## Protein abundance in untreated human dopaminergic neurons differentiated in culture (1 to 485 of 5336)

Human dopaminergic neurons were differentiated in culture and, as controls for a chronic low-dose rotenone experiment, left untreated. These cells were switched into medium carrying heavy-isotope lysine and arginine 6 hours before harvest, alongside cells switched at other times so that all were collected at the same stage of maturation. The values here are each protein's share of the total protein signal, counting both the pre-existing light and the newly made heavy forms of each protein.

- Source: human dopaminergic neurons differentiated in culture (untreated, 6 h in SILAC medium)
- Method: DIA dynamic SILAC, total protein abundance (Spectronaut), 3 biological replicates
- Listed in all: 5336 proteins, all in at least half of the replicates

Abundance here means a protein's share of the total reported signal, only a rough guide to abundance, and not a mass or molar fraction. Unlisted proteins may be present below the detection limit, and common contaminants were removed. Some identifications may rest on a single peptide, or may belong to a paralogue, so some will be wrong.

gene	protein_name	amount (%)
TUBA1A	Tubulin alpha-1A chain	6.3
ACTB	Actin, cytoplasmic 1	5.1
TUBB4B	Tubulin beta-4B chain	4
H2BC15	Histone H2B	3.1
H2AC4/H2AC25	Histone H2A type 1-B/E	2.3
TUBB3	Tubulin beta-3 chain	2.3
TUBB2B	Tubulin beta-2B chain	1.9
H4C1	Histone H4	1.8
CRABP1	Cellular retinoic acid-binding protein 1	1.6
YWHAZ	14-3-3 protein zeta/delta	1.4
TUBB6	Tubulin beta-6 chain	1.3
H3-3A	Histone H3.3	1.2
RPS27A	Ubiquitin-ribosomal protein eS31 fusion protein	1.1
GAPDH	Glyceraldehyde-3-phosphate dehydrogenase	0.91
TUBB	Tubulin beta chain	0.83
CALM1/CALM2/CALM3	Calmodulin-1	0.81
DPYSL2	Dihydropyrimidinase-related protein 2	0.8
CFL1	Cofilin-1	0.72
UCHL1	Ubiquitin carboxyl-terminal hydrolase isozyme L1	0.68
INA	Alpha-internexin	0.67
PPIA	Peptidyl-prolyl cis-trans isomerase A	0.66
CKB	Creatine kinase B-type	0.66
DPYSL3	Dihydropyrimidinase-related protein 3	0.66
EEF1A1	Elongation factor 1-alpha	0.62
NEFM	Neurofilament medium polypeptide	0.59
PRDX2	Peroxiredoxin-2	0.54
STMN1	Stathmin	0.46
TMSB10	Thymosin beta-10	0.44
BASP1	Brain acid soluble protein 1	0.41
GDI2	Rab GDP dissociation inhibitor beta	0.41
HNRNPA2B1	Heterogeneous nuclear ribonucleoproteins A2/B1	0.41
TMSB4X	Thymosin beta-4	0.4
MIF	Macrophage migration inhibitory factor	0.38
H1-4	Histone H1.4	0.38
HSP90AA1	Heat shock protein HSP 90-alpha	0.38
MARCKS	Myristoylated alanine-rich C-kinase substrate	0.35
VIM	Vimentin	0.35
CRMP1	Dihydropyrimidinase-related protein 1	0.34
HNRNPA1	Heterogeneous nuclear ribonucleoprotein A1	0.33
HSPA8	Heat shock cognate 71 kDa protein	0.33
MAP1B	Microtubule-associated protein 1B	0.32
YWHAG	14-3-3 protein gamma	0.32
ATP5F1B	ATP synthase F(1) complex subunit beta, mitochondrial	0.3
LDHB	L-lactate dehydrogenase B chain	0.28
FSCN1	Fascin	0.28
HSP90AB1	Heat shock protein HSP 90-beta	0.27
HNRNPC	Heterogeneous nuclear ribonucleoproteins C1/C2	0.26
YWHAE	14-3-3 protein epsilon	0.26
TUBB4A	Tubulin beta-4A chain	0.26
HNRNPD	Heterogeneous nuclear ribonucleoprotein D0	0.26
HNRNPK	Heterogeneous nuclear ribonucleoprotein K	0.25
TPI1	Triosephosphate isomerase	0.25
GNB2	Guanine nucleotide-binding protein G(I)/G(S)/G(T) subunit beta-2	0.25
YWHAQ	14-3-3 protein theta	0.24
ATP5F1A	ATP synthase F(1) complex subunit alpha, mitochondrial	0.24
RAN	GTP-binding nuclear protein Ran	0.22
PAFAH1B3	Platelet-activating factor acetylhydrolase IB subunit alpha1	0.21
HSPE1	10 kDa heat shock protein, mitochondrial	0.21
C2CD5	C2 domain-containing protein 5	0.21
PTMS	Parathymosin	0.2
IDH1	Isocitrate dehydrogenase [NADP] cytoplasmic	0.2
DPYSL5	Dihydropyrimidinase-related protein 5	0.2
GDI1	Rab GDP dissociation inhibitor alpha	0.19
PEBP1	Phosphatidylethanolamine-binding protein 1	0.19
SRSF3	Serine/arginine-rich splicing factor 3	0.19
MARCKSL1	MARCKS-related protein	0.19
LMNB1	Lamin-B1	0.19
HSPD1	60 kDa heat shock protein, mitochondrial	0.18
PKM	Pyruvate kinase PKM	0.18
ENO1	Alpha-enolase	0.18
HNRNPU	Heterogeneous nuclear ribonucleoprotein U	0.17
HSP90B1	Endoplasmin	0.17
PFN1	Profilin-1	0.17
MAP2	Microtubule-associated protein	0.17
NCAM1	Neural cell adhesion molecule 1	0.17
NONO	Non-POU domain-containing octamer-binding protein	0.17
TKT	Transketolase	0.16
PGK1	Phosphoglycerate kinase 1	0.15
H2BC20P/H2BC19P	Putative histone H2B type 2-C	0.15
DCX	Doublecortin	0.15
PTMA	Prothymosin alpha	0.15
PRDX1	Peroxiredoxin-1	0.15
UBA1	Ubiquitin-like modifier-activating enzyme 1	0.14
DBN1	Drebrin	0.13
MDH1	Malate dehydrogenase, cytoplasmic	0.13
DPYSL4	Dihydropyrimidinase-related protein 4	0.13
HNRNPA3	Heterogeneous nuclear ribonucleoprotein A3	0.13
YWHAB	14-3-3 protein beta/alpha	0.13
PDIA3	Protein disulfide-isomerase A3	0.13
HNRNPM	Heterogeneous nuclear ribonucleoprotein M	0.13
HNRNPDL	Heterogeneous nuclear ribonucleoprotein D-like	0.13
VDAC2	Non-selective voltage-gated ion channel VDAC2	0.13
SFPQ	Splicing factor, proline- and glutamine-rich	0.12
FABP7	Fatty acid-binding protein, brain	0.12
NME2	Nucleoside diphosphate kinase B	0.12
SET	Protein SET	0.12
MACROH2A2	Core histone macro-H2A.2	0.12
GSTP1	Glutathione S-transferase P	0.12
DDX39B	Spliceosome RNA helicase DDX39B	0.12
NCL	Nucleolin	0.12
NEFL	Neurofilament light polypeptide	0.12
KHDRBS1	KH domain-containing, RNA-binding, signal transduction-associated protein 1	0.11
DDX5	Probable ATP-dependent RNA helicase DDX5	0.11
TUBA8	Tubulin alpha-8 chain	0.11
PARK7	Parkinson disease protein 7	0.11
EIF4A1	Eukaryotic initiation factor 4A-I	0.11
ATP1A3	Sodium/potassium-transporting ATPase subunit alpha-3	0.1
MAPT	Microtubule-associated protein tau	0.1
ILF3	Interleukin enhancer-binding factor 3	0.1
CLTC	Clathrin heavy chain 1	0.1
PFN2	Profilin-2	0.1
MATR3	Matrin-3	0.1
SLC25A3	Solute carrier family 25 member 3	0.098
NPM1	Nucleophosmin	0.098
MAP1LC3B2/MAP1LC3B	Microtubule-associated protein 1 light chain 3 beta 2	0.095
CCT8	T-complex protein 1 subunit theta	0.095
FUS	RNA-binding protein FUS	0.095
PGRMC1	Membrane-associated progesterone receptor component 1	0.094
PPIB	Peptidyl-prolyl cis-trans isomerase B	0.093
PGAM1	Phosphoglycerate mutase 1	0.092
UBE2N	Ubiquitin-conjugating enzyme E2 N	0.092
RBMX	RNA-binding motif protein, X chromosome	0.09
PGD	6-phosphogluconate dehydrogenase, decarboxylating	0.089
VDAC1	Non-selective voltage-gated ion channel VDAC1	0.089
HSPA5	Endoplasmic reticulum chaperone BiP	0.087
TUBB8	Tubulin beta chain	0.087
MDH2	Malate dehydrogenase, mitochondrial	0.087
XRCC5	X-ray repair cross-complementing protein 5	0.087
TRIM28	Transcription intermediary factor 1-beta	0.086
ANP32A	Acidic leucine-rich nuclear phosphoprotein 32 family member A	0.086
PRDX6	Peroxiredoxin-6	0.086
SUMO3	Small ubiquitin-related modifier 3	0.086
SRSF2	Serine/arginine-rich splicing factor 2	0.085
PRDX5	Peroxiredoxin-5, mitochondrial	0.085
PCBP2	Poly(rC)-binding protein 2	0.084
PCBP1	Poly(rC)-binding protein 1	0.083
VCP	Transitional endoplasmic reticulum ATPase	0.083
NIPSNAP1	Protein NipSnap homolog 1	0.082
ADH5	Alcohol dehydrogenase class-3	0.081
GNAO1	Guanine nucleotide-binding protein G(o) subunit alpha	0.08
GAP43	Neuromodulin	0.08
PRDX3	Thioredoxin-dependent peroxide reductase, mitochondrial	0.08
ALDOA	Fructose-bisphosphate aldolase A	0.079
EEF2	Elongation factor 2	0.079
TXN	Thioredoxin	0.079
ACTG1	Actin, cytoplasmic 2	0.079
HNRNPH3	Heterogeneous nuclear ribonucleoprotein H3	0.078
ACOT7	Cytosolic acyl coenzyme A thioester hydrolase	0.078
PPP2R1A	Serine/threonine-protein phosphatase 2A 65 kDa regulatory subunit A alpha isoform	0.077
RTN1	Reticulon-1	0.077
SRSF7	Serine/arginine-rich splicing factor 7	0.077
FUBP1	Far upstream element-binding protein 1	0.077
ST13	Hsc70-interacting protein	0.077
TAF15	TATA-binding protein-associated factor 2N	0.076
HNRNPH1	Heterogeneous nuclear ribonucleoprotein H	0.076
STIP1	Stress-induced-phosphoprotein 1	0.076
CALR	Calreticulin	0.075
HSPA1A/HSPA1B	Heat shock 70 kDa protein 1A	0.074
CTSD	Cathepsin D	0.073
CCT2	T-complex protein 1 subunit beta	0.073
RPLP2	Large ribosomal subunit protein P2	0.073
YWHAH	14-3-3 protein eta	0.073
HDGF	Hepatoma-derived growth factor	0.072
EEF1G	Elongation factor 1-gamma	0.072
COTL1	Coactosin-like protein	0.072
PSAP	Prosaposin	0.071
CCT3	T-complex protein 1 subunit gamma	0.071
DDAH2	Putative hydrolase DDAH2	0.07
COX5B	Cytochrome c oxidase subunit 5B, mitochondrial	0.07
CCT6A	T-complex protein 1 subunit zeta	0.07
CCT4	T-complex protein 1 subunit delta	0.07
PAFAH1B2	Platelet-activating factor acetylhydrolase IB subunit alpha2	0.069
RBP1	Retinol-binding protein 1	0.068
HNRNPAB	Heterogeneous nuclear ribonucleoprotein A/B	0.068
SRP9	Signal recognition particle 9 kDa protein	0.068
SRSF4	Serine/arginine-rich splicing factor 4	0.067
ILF2	Interleukin enhancer-binding factor 2	0.067
IGF2BP1	Insulin-like growth factor 2 mRNA-binding protein 1	0.067
UBE2V1	Ubiquitin-conjugating enzyme E2 variant 1	0.067
TCP1	T-complex protein 1 subunit alpha	0.067
XRCC6	X-ray repair cross-complementing protein 6	0.066
GNB1	Guanine nucleotide-binding protein G(I)/G(S)/G(T) subunit beta-1	0.066
TUFM	Elongation factor Tu, mitochondrial	0.066
EEF1B2	Elongation factor 1-beta	0.066
RAB6A	Ras-related protein Rab-6A	0.066
DHX9	ATP-dependent RNA helicase A	0.065
RAB1A	Ras-related protein Rab-1A	0.064
HNRNPR	Heterogeneous nuclear ribonucleoprotein R	0.063
HNRNPL	Heterogeneous nuclear ribonucleoprotein L	0.063
NOVA1	RNA-binding protein Nova-1	0.063
CYCS	Cytochrome c	0.063
PRDX4	Peroxiredoxin-4	0.062
ALDH7A1	Alpha-aminoadipic semialdehyde dehydrogenase	0.062
FABP5	Fatty acid-binding protein 5	0.062
IGF2BP3	Insulin-like growth factor 2 mRNA-binding protein 3	0.061
GLO1	Lactoylglutathione lyase	0.061
KIF5C	Kinesin heavy chain isoform 5C	0.06
ERH	Enhancer of rudimentary homolog	0.06
SOD1	Superoxide dismutase [Cu-Zn]	0.059
RAC1	Ras-related C3 botulinum toxin substrate 1	0.059
CCT5	T-complex protein 1 subunit epsilon	0.059
TMPO	Lamina-associated polypeptide 2, isoforms beta/gamma	0.059
ENO2	Gamma-enolase	0.059
GANAB	Neutral alpha-glucosidase AB	0.059
RAB3A	Ras-related protein Rab-3A	0.059
GPI	Glucose-6-phosphate isomerase	0.058
GNG2	Guanine nucleotide-binding protein G(I)/G(S)/G(O) subunit gamma-2	0.058
SRSF1	Serine/arginine-rich splicing factor 1	0.058
ATP5PD	ATP synthase peripheral stalk subunit d, mitochondrial	0.058
TAGLN3	Transgelin-3	0.058
GOT2	Aspartate aminotransferase, mitochondrial	0.057
CAP1	Adenylyl cyclase-associated protein 1	0.057
PAFAH1B1	Platelet-activating factor acetylhydrolase IB subunit beta	0.057
AKR1B1	Aldo-keto reductase family 1 member B1	0.057
LMNB2	Lamin-B2	0.056
RAB7A	Ras-related protein Rab-7a	0.056
SUB1	Activated RNA polymerase II transcriptional coactivator p15	0.056
LMNA	Prelamin-A/C	0.056
ATP1B1	Sodium/potassium-transporting ATPase subunit beta-1	0.056
KHSRP	Far upstream element-binding protein 2	0.056
HINT1	Adenosine 5'-monophosphoramidase HINT1	0.055
ELAVL4	ELAV-like protein 4	0.055
HNRNPA0	Heterogeneous nuclear ribonucleoprotein A0	0.055
RTN4	Reticulon-4	0.054
CCT7	T-complex protein 1 subunit eta	0.054
ATP6V1A	V-type proton ATPase catalytic subunit A	0.054
RPSA	Small ribosomal subunit protein uS2	0.053
TPM4	Tropomyosin 4	0.053
MAPRE1	Microtubule-associated protein RP/EB family member 1	0.053
DYNC1H1	Cytoplasmic dynein 1 heavy chain 1	0.053
VAT1	Synaptic vesicle membrane protein VAT-1 homolog	0.053
GNAI1	Guanine nucleotide-binding protein G(i) subunit alpha-1	0.052
TALDO1	Transaldolase	0.052
CIRBP	Cold-inducible RNA-binding protein	0.052
ACAT2	Acetyl-CoA acetyltransferase, cytosolic	0.052
LDHA	L-lactate dehydrogenase A chain	0.052
SLC25A6	ADP/ATP translocase 3	0.052
CAPZA2	F-actin-capping protein subunit alpha-2	0.051
ARPC4	Actin-related protein 2/3 complex subunit 4	0.051
AK1	Adenylate kinase isoenzyme 1	0.051
ELAVL1	ELAV-like protein 1	0.05
PSMA1	Proteasome subunit alpha type-1	0.05
HNRNPUL2	Heterogeneous nuclear ribonucleoprotein U-like protein 2	0.05
RUFY3	Protein RUFY3	0.049
PDIA6	Protein disulfide-isomerase A6	0.049
SEPTIN11	Septin-11	0.049
ANXA5	Annexin A5	0.048
PABPC1	Polyadenylate-binding protein 1	0.048
ARHGDIA	Rho GDP-dissociation inhibitor 1	0.048
RAB11B	Ras-related protein Rab-11B	0.048
CS	Citrate synthase, mitochondrial	0.048
KPNB1	Importin subunit beta-1	0.048
ATP5PO	ATP synthase peripheral stalk subunit OSCP, mitochondrial	0.047
TMSB15A/TMSB15B/TMSB15C	Thymosin beta-15A	0.047
DCTN2	Dynactin subunit 2	0.046
HK1	Hexokinase-1	0.046
PSMA7	Proteasome subunit alpha type-7	0.046
MAPRE2	Microtubule-associated protein RP/EB family member 2	0.046
PLD3	5'-3' exonuclease PLD3	0.046
ATP6V1B2	V-type proton ATPase subunit B, brain isoform	0.045
CANX	Calnexin	0.045
EFTUD2	116 kDa U5 small nuclear ribonucleoprotein component	0.045
COX4I1	Cytochrome c oxidase subunit 4 isoform 1, mitochondrial	0.045
RTN3	Reticulon-3	0.045
DDX17	Probable ATP-dependent RNA helicase DDX17	0.045
ATP5ME	ATP synthase F(0) complex subunit e, mitochondrial	0.045
CAPZB	F-actin-capping protein subunit beta	0.045
TBCB	Tubulin-folding cofactor B	0.045
PRKCSH	Glucosidase 2 subunit beta	0.045
ARPC3	Actin-related protein 2/3 complex subunit 3	0.045
KLC1	Kinesin light chain	0.045
PTGES3	Prostaglandin E synthase 3	0.044
SEPTIN3	Neuronal-specific septin-3	0.044
APEX1	DNA repair nuclease/redox regulator APEX1	0.044
NUCKS1	Nuclear ubiquitous casein and cyclin-dependent kinase substrate 1	0.044
PSMA4	Proteasome subunit alpha type-4	0.044
CRIP2	Cysteine-rich protein 2	0.044
PHB1	Prohibitin 1	0.044
CAPZA1	F-actin-capping protein subunit alpha-1	0.043
TPM3	Tropomyosin alpha-3 chain	0.043
ARF1	ADP-ribosylation factor 1	0.043
CAND1	Cullin-associated NEDD8-dissociated protein 1	0.043
RDX	Radixin	0.043
LASP1	LIM and SH3 domain protein 1	0.042
NAP1L4	Nucleosome assembly protein 1-like 4	0.042
SNRPD3	Small nuclear ribonucleoprotein Sm D3	0.042
ACTR1A	Alpha-centractin	0.042
PRKAR2B	cAMP-dependent protein kinase type II-beta regulatory subunit	0.042
H1-2	Histone H1.2	0.042
ACTR2	Actin-related protein 2	0.042
RAD23B	UV excision repair protein RAD23 homolog B	0.042
RAB2A	Ras-related protein Rab-2A	0.042
RACK1	Small ribosomal subunit protein RACK1	0.042
TBCA	Tubulin-specific chaperone A	0.041
PSMB6	Proteasome subunit beta type-6	0.041
RPS18	Small ribosomal subunit protein uS13	0.041
MYL6	Myosin light polypeptide 6	0.041
IDH2	Isocitrate dehydrogenase [NADP], mitochondrial	0.041
HSPA4	Heat shock 70 kDa protein 4	0.041
CTSB	Cathepsin B	0.041
HSPA9	Stress-70 protein, mitochondrial	0.041
RPL4	Large ribosomal subunit protein uL4	0.041
HDGFL3	Hepatoma-derived growth factor-related protein 3	0.041
RBBP4	Histone-binding protein RBBP4	0.041
RPL27A	Large ribosomal subunit protein uL15	0.041
MAPRE3	Microtubule-associated protein RP/EB family member 3	0.04
MACROH2A1	Core histone macro-H2A.1	0.04
TXNL1	Thioredoxin-like protein 1	0.04
PPP2CB	Serine/threonine-protein phosphatase 2A catalytic subunit beta isoform	0.04
GLOD4	Glyoxalase domain-containing protein 4	0.04
ACOT9	Acyl-coenzyme A thioesterase 9, mitochondrial	0.04
RPLP1	Large ribosomal subunit protein P1	0.04
P4HB	Protein disulfide-isomerase	0.039
CXADR	Coxsackievirus and adenovirus receptor	0.039
LUC7L	Putative RNA-binding protein Luc7-like 1	0.039
IRGQ	Immunity-related GTPase family Q protein	0.039
ATAT1	Alpha-tubulin N-acetyltransferase 1	0.039
RTCB	RNA-splicing ligase RtcB homolog	0.038
RAB5C	Ras-related protein Rab-5C	0.038
MT-CO2	Cytochrome c oxidase subunit 2	0.038
MYEF2	Myelin expression factor 2	0.038
STXBP1	Syntaxin-binding protein 1	0.038
GPM6A	Neuronal membrane glycoprotein M6-a	0.038
VDAC3	Non-selective voltage-gated ion channel VDAC3	0.038
RPS19	Small ribosomal subunit protein eS19	0.038
CBX5	Chromobox protein homolog 5	0.037
FAT3	Protocadherin Fat 3	0.037
SPTAN1	Spectrin alpha, non-erythrocytic 1	0.037
HDGFL2	Hepatoma-derived growth factor-related protein 2	0.037
SSBP1	Single-stranded DNA-binding protein, mitochondrial	0.037
USP5	Ubiquitin carboxyl-terminal hydrolase 5	0.037
FDPS	Farnesyl pyrophosphate synthase	0.036
SNRPB/SNRPN	Small nuclear ribonucleoprotein-associated proteins B and B'	0.036
DSTN	Destrin	0.036
OTUB1	Ubiquitin thioesterase OTUB1	0.036
RUVBL2	RuvB-like 2	0.036
RANBP1	Ran-specific GTPase-activating protein	0.036
PSMA3	Proteasome subunit alpha type-3	0.036
PRPF19	Pre-mRNA-processing factor 19	0.036
SCRN1	Secernin-1	0.036
RPS3A	Small ribosomal subunit protein eS1	0.036
RIMS2	Regulating synaptic membrane exocytosis 2	0.036
NPEPPS	Puromycin-sensitive aminopeptidase	0.035
CNDP2	Cytosolic non-specific dipeptidase	0.035
PRKAR2A	cAMP-dependent protein kinase type II-alpha regulatory subunit	0.035
SARNP	SAP domain-containing ribonucleoprotein	0.035
APMAP	Adipocyte plasma membrane-associated protein	0.035
RPL12	Large ribosomal subunit protein uL11	0.035
AHCY	Adenosylhomocysteinase	0.035
SRSF9	Serine/arginine-rich splicing factor 9	0.034
ATP5F1D	ATP synthase F(1) complex subunit delta, mitochondrial	0.034
MTPN	Myotrophin	0.034
DYNC1LI1	Cytoplasmic dynein 1 light intermediate chain 1	0.034
PGLS	6-phosphogluconolactonase	0.034
PFKM	ATP-dependent 6-phosphofructokinase, muscle type	0.034
RPS10-NUDT3	diphosphoinositol-polyphosphate diphosphatase	0.034
ECHS1	Enoyl-CoA hydratase, mitochondrial	0.034
VTA1	Vacuolar protein sorting-associated protein VTA1 homolog	0.034
PAK2	Serine/threonine-protein kinase PAK 2	0.034
U2AF2	Splicing factor U2AF 65 kDa subunit	0.034
UQCRC1	Cytochrome b-c1 complex subunit 1, mitochondrial	0.034
ACTR3	Actin-related protein 3	0.034
TRA2B	Transformer-2 protein homolog beta	0.034
RBM3	RNA-binding protein 3	0.033
EIF4A3	Eukaryotic initiation factor 4A-III	0.033
SRI	Sorcin	0.033
PCMT1	Protein-L-isoaspartate(D-aspartate) O-methyltransferase	0.033
ERP29	Endoplasmic reticulum resident protein 29	0.033
SNRPE	Small nuclear ribonucleoprotein E	0.033
RPS15A	Small ribosomal subunit protein uS8	0.033
PPA1	Inorganic pyrophosphatase	0.033
CLTA	Clathrin light chain A	0.033
ACO2	Aconitate hydratase, mitochondrial	0.032
RPS25	Small ribosomal subunit protein eS25	0.032
TARDBP	TAR DNA-binding protein 43	0.032
GNA11	Guanine nucleotide-binding protein subunit alpha-11	0.032
PSPC1	Paraspeckle component 1	0.032
SH3BGRL3	SH3 domain-binding glutamic acid-rich-like protein 3	0.032
ARPC2	Actin-related protein 2/3 complex subunit 2	0.032
YBX1	Y-box-binding protein 1	0.032
RPL13	Large ribosomal subunit protein eL13	0.031
SRP14	Signal recognition particle 14 kDa protein	0.031
NUTF2	Nuclear transport factor 2	0.031
COX7A2	Cytochrome c oxidase subunit 7A2, mitochondrial	0.031
RPL11	Large ribosomal subunit protein uL5	0.031
GNS	N-acetylglucosamine-6-sulfatase	0.031
SNCG	Gamma-synuclein	0.031
RPLP0	Large ribosomal subunit protein uL10	0.031
AP2B1	AP-2 complex subunit beta	0.031
PSMC2	26S proteasome regulatory subunit 7	0.031
ATP5F1C	ATP synthase F(1) complex subunit gamma, mitochondrial	0.031
TUBA4A	Tubulin alpha-4A chain	0.03
NAV2	Neuron navigator 2	0.03
RPS21	Small ribosomal subunit protein eS21	0.03
PAK1	Serine/threonine-protein kinase PAK 1	0.03
PSMA2	Proteasome subunit alpha type-2	0.03
ACP1	Low molecular weight phosphotyrosine protein phosphatase	0.03
EIF5A	Eukaryotic translation initiation factor 5A-1	0.03
NASP	Nuclear autoantigenic sperm protein	0.03
JPT1	Jupiter microtubule associated homolog 1	0.03
PSMA6	Proteasome subunit alpha type-6	0.03
SYT1	Synaptotagmin-1	0.03
HMGB1	High mobility group protein B1	0.029
PSMC5	26S proteasome regulatory subunit 8	0.029
PRMT1	Protein arginine N-methyltransferase 1	0.029
FKBP1A	Peptidyl-prolyl cis-trans isomerase FKBP1A	0.029
PSMB4	Proteasome subunit beta type-4	0.029
H2AZ1/H2AZ2	Histone H2A.Z	0.029
RUVBL1	RuvB-like 1	0.029
PSMC3	26S proteasome regulatory subunit 6A	0.029
NAP1L1	Nucleosome assembly protein 1 like 1	0.029
IMMT	MICOS complex subunit MIC60	0.029
CUTA	Protein CutA	0.029
COX5A	Cytochrome c oxidase subunit 5A, mitochondrial	0.029
FH	Fumarate hydratase, mitochondrial	0.029
PSMC1	26S proteasome regulatory subunit 4	0.029
SSB	Lupus La protein	0.029
WDR1	WD repeat-containing protein 1	0.029
RPS7	Small ribosomal subunit protein eS7	0.029
SARS1	serine--tRNA ligase	0.029
VPS35	Vacuolar protein sorting-associated protein 35	0.028
CBX1	Chromobox protein homolog 1	0.028
SFXN1	Sideroflexin-1	0.028
PCYOX1	Prenylcysteine oxidase 1	0.028
SEPTIN7	Septin-7	0.028
SOD2	Superoxide dismutase [Mn], mitochondrial	0.028
RPL22	Large ribosomal subunit protein eL22	0.028
ARPC5	Actin-related protein 2/3 complex subunit 5	0.028
H1-0	Histone H1.0	0.028
RAB14	Ras-related protein Rab-14	0.028
PSMA5	Proteasome subunit alpha type-5	0.028
RCN1	Reticulocalbin-1	0.028
ATP5MG	ATP synthase F(0) complex subunit g, mitochondrial	0.028
NUDT21	Cleavage and polyadenylation specificity factor subunit 5	0.028
HYOU1	Hypoxia up-regulated protein 1	0.028
PSMD8	26S proteasome non-ATPase regulatory subunit 8	0.028
RPL31	Large ribosomal subunit protein eL31	0.028
FASN	Fatty acid synthase	0.028
ESD	S-formylglutathione hydrolase	0.027
AKR1C1	Aldo-keto reductase family 1 member C1	0.027
PFDN2	Prefoldin subunit 2	0.027
SEPTIN2	Septin-2	0.027
RPS12	Small ribosomal subunit protein eS12	0.027
MAP1A	Microtubule-associated protein 1A	0.027
ATP5F1EP2	ATP synthase subunit epsilon-like protein, mitochondrial	0.027
DDX1	ATP-dependent RNA helicase DDX1	0.027
PFDN1	Prefoldin subunit 1	0.027
PYGB	Glycogen phosphorylase, brain form	0.027
LAMP2	Lysosome-associated membrane glycoprotein 2	0.027
PDHB	Pyruvate dehydrogenase E1 component subunit beta, mitochondrial	0.027
G3BP1	Ras GTPase-activating protein-binding protein 1	0.027
ATP6V1E1	V-type proton ATPase subunit E 1	0.027
AK5	Adenylate kinase isoenzyme 5	0.027
HNRNPH2	Heterogeneous nuclear ribonucleoprotein H2	0.027
MYH10	Myosin heavy chain 10	0.027
RPS3	Small ribosomal subunit protein uS3	0.027
CORO1C	Coronin-1C	0.026
NACA	Nascent polypeptide-associated complex subunit alpha, muscle-specific form	0.026
EWSR1	RNA-binding protein EWS	0.026
RPL15	Large ribosomal subunit protein eL15	0.026
IMPDH	Inosine-5'-monophosphate dehydrogenase	0.026
EEF1D	Elongation factor 1-delta	0.026
DDX6	Probable ATP-dependent RNA helicase DDX6	0.026
DLD	Dihydrolipoyl dehydrogenase, mitochondrial	0.026
MT-ATP6	ATP synthase F(0) complex subunit a	0.026
CCAR2	Cell cycle and apoptosis regulator protein 2	0.026
DYNLRB1	Dynein light chain roadblock-type 1	0.026
PA2G4	Proliferation-associated protein 2G4	0.026
FKBP3	Peptidyl-prolyl cis-trans isomerase FKBP3	0.026
BANF1	Barrier-to-autointegration factor	0.026
DYNC1I2	Cytoplasmic dynein 1 intermediate chain 2	0.026
PRKACB	cAMP-dependent protein kinase catalytic subunit beta	0.026
H3BN98	40S ribosomal protein S15a	0.026
UBE2I	SUMO-conjugating enzyme UBC9	0.026
RBM4	RNA-binding protein 4	0.026
SEPTIN5	Septin-5	0.026
SYNCRIP	Heterogeneous nuclear ribonucleoprotein Q	0.025
PSMB1	Proteasome subunit beta type-1	0.025
PHB2	Prohibitin-2	0.025
HNRNPF	Heterogeneous nuclear ribonucleoprotein F	0.025
PPP3CA	Protein phosphatase 3 catalytic subunit alpha	0.025
STX7	Syntaxin-7	0.025
PALM	Paralemmin-1	0.025
RPS8	Small ribosomal subunit protein eS8	0.025
BLMH	Bleomycin hydrolase	0.025

Tubulins, including the neuron-specific beta-3 isoform, dominate together with actin and histones. Neuronal proteins such as alpha-internexin, neurofilament medium chain, UCHL1 and the CRMP/DPYSL family rank high, consistent with differentiated neurons. CRABP1 also ranks near the top. The values are percentage shares of the total signal, not absolute amounts.